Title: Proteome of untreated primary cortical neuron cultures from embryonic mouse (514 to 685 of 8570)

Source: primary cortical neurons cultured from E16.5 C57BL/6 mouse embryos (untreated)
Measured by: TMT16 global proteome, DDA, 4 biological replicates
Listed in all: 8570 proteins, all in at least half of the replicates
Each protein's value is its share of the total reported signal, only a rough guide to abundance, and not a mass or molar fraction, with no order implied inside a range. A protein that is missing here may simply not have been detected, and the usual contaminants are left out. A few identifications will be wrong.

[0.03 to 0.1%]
Acaa2, 3-ketoacyl-CoA thiolase, mitochondrial [Q8BWT1]
Acin1, Apoptotic chromatin condensation inducer in the nucleus [Q9JIX8]
Aco1, Cytoplasmic aconitate hydratase [P28271]
Acsl4, Long-chain-fatty-acid--CoA ligase 4 [Q9QUJ7]
Actl6b, Actin-like protein 6B [Q99MR0]
Actr1b, Beta-centractin [Q8R5C5]
Actr2, Actin-related protein 2 [P61161]
Adar, Double-stranded RNA-specific adenosine deaminase [Q99MU3]
Add1, Alpha-adducin [Q9QYC0]
Ago2, Protein argonaute-2 [Q8CJG0]
Ahcy, Adenosylhomocysteinase [P50247]
Aifm1, Apoptosis-inducing factor 1, mitochondrial [Q9Z0X1]
Ak1, Adenylate kinase isoenzyme 1 [Q9R0Y5]
Akap5, A-kinase anchor protein 5 [D3YVF0]
Akr1b1, Aldo-keto reductase family 1 member B1 [P45376]
Aldh6a1, Methylmalonate-semialdehyde/malonate-semialdehyde dehydrogenase [acylating], mitochondrial [Q9EQ20]
Alyref, THO complex subunit 4 [O08583]
Apc, Adenomatous polyposis coli protein [Q61315]
Arfgef2, Brefeldin A-inhibited guanine nucleotide-exchange protein 2 [A2A5R2]
Arhgap21, Rho GTPase-activating protein 21 [Q6DFV3]
Armcx4, Armadillo repeat containing, X-linked 4 [E9PWM3]
Atp2b3, Calcium-transporting ATPase [Q0VF55]
Atp5f1c, ATP synthase F(1) complex subunit gamma, mitochondrial [Q91VR2]
Atp6v0c, V-type proton ATPase 16 kDa proteolipid subunit c [P63082]
Cald1, Caldesmon 1 [E9QA16]
Camsap2, Calmodulin-regulated spectrin-associated protein 2 [Q8C1B1]
Cap1, Adenylyl cyclase-associated protein 1 [P40124]
Ccdc47, PAT complex subunit CCDC47 [Q9D024]
Cd47, Leukocyte surface antigen CD47 [Q61735]
Chl1, Neural cell adhesion molecule L1-like protein [P70232]
Cndp2, Cytosolic non-specific dipeptidase [Q9D1A2]
Cracd, Capping protein-inhibiting regulator of actin dynamics [Q5PR69]
Crocc, Rootletin [Q8CJ40]
Csde1, Cold shock domain-containing protein E1 [Q91W50]
Cse1l, Exportin-2 [Q9ERK4]
Ctnnb1, Catenin beta-1 [Q02248]
Cttnbp2, Cortactin-binding protein 2 [B9EJA2]
Cyb5r3, NADH-cytochrome b5 reductase 3 [Q9DCN2]
Cyfip2, Cytoplasmic FMR1-interacting protein 2 [Q5SQX6]
Daam1, Disheveled-associated activator of morphogenesis 1 [Q8BPM0]
Dars1, Aspartate--tRNA ligase, cytoplasmic [Q922B2]
Ddb1, DNA damage-binding protein 1 [Q3U1J4]
Ddx46, Probable ATP-dependent RNA helicase DDX46 [Q569Z5]
Dhx15, ATP-dependent RNA helicase DHX15 [O35286]
Dip2c, Dip2c protein [B2RQ71]
Dlg3, Disks large homolog 3 [P70175]
Dnajb1, DnaJ homolog subfamily B member 1 [Q9QYJ3]
Dnajc5, DnaJ homolog subfamily C member 5 [P60904]
Dock3, Dedicator of cytokinesis protein 3 [Q8CIQ7]
Echs1, Enoyl-CoA hydratase, mitochondrial [Q8BH95]
Ecpas, Proteasome adapter and scaffold protein ECM29 [Q6PDI5]
Eef1b, Elongation factor 1-beta [O70251]
Eef1d, Elongation factor 1-delta [P57776]
Ehd3, EH domain-containing protein 3 [Q9QXY6]
Eif3b, Eukaryotic translation initiation factor 3 subunit B [Q8JZQ9]
Eif3c, Eukaryotic translation initiation factor 3 subunit C [Q8R1B4]
Eif3d, Eukaryotic translation initiation factor 3 subunit D [O70194]
Eif5a, Eukaryotic translation initiation factor 5A-1 [P63242]
Elavl4, ELAV-like protein 4 [Q61701]
Emc1, ER membrane protein complex subunit 1 [Q8C7X2]
Erlin2, Erlin-2 [Q8BFZ9]
Evi5l, Ecotropic viral integration site 5 like [H3BKQ3]
Exoc4, Exocyst complex component 4 [O35382]
Gad2, Glutamate decarboxylase 2 [P48320]
Ganab, Neutral alpha-glucosidase AB [Q8BHN3]
Gcc2, GRIP and coiled-coil domain-containing protein 2 [Q8CHG3]
Gda, Guanine deaminase [Q9R111]
Golga4, Golgin subfamily A member 4 [Q91VW5]
Golm2, Protein GOLM2 [Q6P2L7]
Gprasp1, G-protein coupled receptor-associated sorting protein 1 [Q5U4C1]
Gsk3b, Glycogen synthase kinase-3 beta [Q9WV60]
Gtf2i, General transcription factor II-I [Q9ESZ8]
H1-4, Histone H1.4 [P43274]
Hmgb3, High mobility group protein B3 [O54879]
Hnrnpab, Heterogeneous nuclear ribonucleoprotein A/B [Q99020]
Hnrnpdl, Heterogeneous nuclear ribonucleoprotein D-like [D3YTQ3]
Hnrnpul1, Heterogeneous nuclear ribonucleoprotein U-like protein 1 [Q8VDM6]
Hpcal1, Hippocalcin-like protein 1 [P62748]
Hpcal4, Hippocalcin-like protein 4 [Q8BGZ1]
Ipo5, Importin-5 [Q8BKC5]
Kars1, Lysine--tRNA ligase [Q99MN1]
Kiaa0513, Uncharacterized protein KIAA0513 [Q8R0A7]
Ldhb, L-lactate dehydrogenase B chain [P16125]
Madd, MAP kinase-activating death domain protein [Q80U28]
Mthfd1, C-1-tetrahydrofolate synthase, cytoplasmic [Q922D8]
Mtpn, Myotrophin [P62774]
Naa35, N-alpha-acetyltransferase 35, NatC auxiliary subunit [Q6PHQ8]
Ncald, Neurocalcin-delta [Q91X97]
Ndrg3, Protein NDRG3 [Q9QYF9]
Nefm, Neurofilament medium polypeptide [P08553]
Nop56, Nucleolar protein 56 [Q9D6Z1]
Nudt21, Cleavage and polyadenylation specificity factor subunit 5 [Q9CQF3]
Ogdhl, 2-oxoglutarate dehydrogenase-like, mitochondrial [B2RXT3]
Ogfr, Opioid growth factor receptor [Q99PG2]
Osbpl8, Oxysterol-binding protein-related protein 8 [B9EJ86]
Palm, Paralemmin-1 [Q9Z0P4]
Pcdh17, Protocadherin 17 [E9PXF0]
Pcmt1, Protein-L-isoaspartate(D-aspartate) O-methyltransferase [P23506]
Pdcd5, Programmed cell death protein 5 [P56812]
Pebp1, Phosphatidylethanolamine-binding protein 1 [P70296]
Pfdn6, Prefoldin subunit 6 [Q03958]
Pi4ka, Phosphatidylinositol 4-kinase alpha [E9Q3L2]
Pitrm1, Presequence protease, mitochondrial [Q8K411]
Plxna1, Plexin-A1 [P70206]
Plxnd1, Plexin-D1 [Q3UH93]
Ppp3cb, Serine/threonine-protein phosphatase 2B catalytic subunit beta isoform [P48453]
Ppp5c, Serine/threonine-protein phosphatase 5 [Q60676]
Prkacb, cAMP-dependent protein kinase catalytic subunit beta [P68181]
Psmb7, Proteasome subunit beta type-7 [P70195]
Psmd12, 26S proteasome non-ATPase regulatory subunit 12 [Q9D8W5]
Psme1, Proteasome activator complex subunit 1 [P97371]
Ptprd, Receptor-type tyrosine-protein phosphatase delta [Q64487]
Ptprs, Receptor-type tyrosine-protein phosphatase S [B0V2N1]
Qars1, Glutamine--tRNA ligase [Q8BML9]
Qdpr, Dihydropteridine reductase [Q8BVI4]
Rab1a, Ras-related protein Rab-1A [P62821]
Rab2a, Ras-related protein Rab-2A [P53994]
Rabgap1, Rab GTPase-activating protein 1 [A2AWA9]
Rack1, Small ribosomal subunit protein RACK1 [P68040]
Rala, Ras-related protein Ral-A [P63321]
Rap1gds1, Rap1 GTPase-GDP dissociation stimulator 1 [E9Q912]
Rbbp6, E3 ubiquitin-protein ligase RBBP6 [P97868]
Rbm25, RNA-binding protein 25 [B2RY56]
Reep5, Receptor expression-enhancing protein 5 [Q60870]
Rims1, Regulating synaptic membrane exocytosis protein 1 [Q99NE5]
Rnf214, RING finger protein 214 [Q8BFU3]
Rpl13a, Large ribosomal subunit protein uL13 [P19253]
Rpl32, Large ribosomal subunit protein eL32 [P62911]
Rplp0, Large ribosomal subunit protein uL10 [P14869]
Rps11, Small ribosomal subunit protein uS17 [P62281]
Rps4x, Small ribosomal subunit protein eS4 [P62702]
Rps9, Small ribosomal subunit protein uS4 [Q6ZWN5]
Rpsa, Small ribosomal subunit protein uS2 [P14206]
Rtn1, Reticulon-1 [Q8K0T0]
Sars1, Serine--tRNA ligase, cytoplasmic [P26638]
Sbf1, Myotubularin-related protein 5 [Q6ZPE2]
Sec16a, Protein transport protein Sec16A [E9QAT4]
Septin5, Septin-5 [Q9Z2Q6]
Sf3b1, Splicing factor 3B subunit 1 [Q99NB9]
Sfxn3, Sideroflexin-3 [Q91V61]
Shank2, SH3 and multiple ankyrin repeat domains protein 2 [Q80Z38]
Smchd1, Structural maintenance of chromosomes flexible hinge domain-containing protein 1 [Q6P5D8]
Snx2, Sorting nexin-2 [Q9CWK8]
Son, Protein SON [Q9QX47]
Sptbn4, Spectrin beta chain [E9PX29]
Srp54, Signal recognition particle subunit SRP54 [P14576]
Supt16h, FACT complex subunit SPT16 [Q920B9]
Syn2, Synapsin-2 [Q64332]
Tagln3, Transgelin-3 [Q9R1Q8]
Taok1, Serine/threonine-protein kinase TAO1 [Q5F2E8]
Tardbp, TAR DNA-binding protein 43 [Q921F2]
Tbc1d24, TBC1 domain family member 24 [Q3UUG6]
Tfrc, Transferrin receptor protein 1 [Q62351]
Tnks1bp1, 182 kDa tankyrase-1-binding protein [P58871]
Trap1, Heat shock protein 75 kDa, mitochondrial [Q9CQN1]
Trip11, Thyroid hormone receptor interactor 11 [E9Q512]
Tubb4a, Tubulin beta-4A chain [Q9D6F9]
Txn, Thioredoxin [P10639]
U2surp, U2 snRNP-associated SURP motif-containing protein [Q6NV83]
Ube2v2, Ubiquitin-conjugating enzyme E2 variant 2 [Q9D2M8]
Ubfd1, Ubiquitin domain-containing protein UBFD1 [Q78JW9]
Ubqln2, Ubiquilin-2 [Q9QZM0]
Upf1, Regulator of nonsense transcripts 1 [Q9EPU0]
Usp7, Ubiquitin carboxyl-terminal hydrolase 7 [Q6A4J8]
Vbp1, Prefoldin subunit 3 [P61759]
Vcpip1, Deubiquitinating protein VCPIP1 [Q8CDG3]
Vsnl1, Visinin-like protein 1 [P62761]
Wdfy3, WD repeat and FYVE domain-containing protein 3 [Q6VNB8]
Wdr1, WD repeat-containing protein 1 [O88342]
Xpo1, Exportin-1 [Q6P5F9]
Zc2hc1a, Zinc finger C2HC domain-containing protein 1A [Q8BJH1]
Znf512, Zinc finger protein 512 [Q69Z99]